Sus scrofa DENND10 – DENN domain containing 10

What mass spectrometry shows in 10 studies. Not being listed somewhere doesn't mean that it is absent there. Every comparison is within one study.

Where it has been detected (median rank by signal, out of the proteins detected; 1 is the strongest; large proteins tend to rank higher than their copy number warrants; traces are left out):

kidney	#1400 of 3300 (1 study)
pituitary gland	#2400 of 6400 (1 study)
lung	#2400 of 6100 (1 study)
pancreatic ductal organoids	#2800 of 8300 (1 study)
lung	#2200 of 4600 (1 study)
anterior pituitary cells	#3200 of 6400 (1 study)
endometrium	#3000 of 5100 (1 study)
cerebral cortex	#3000 of 4600 (1 study)
caudate nucleus	#3200 of 5100 (1 study)
liver	#3500 of 5600 (1 study)
pancreas	#4100 of 6900 (1 study)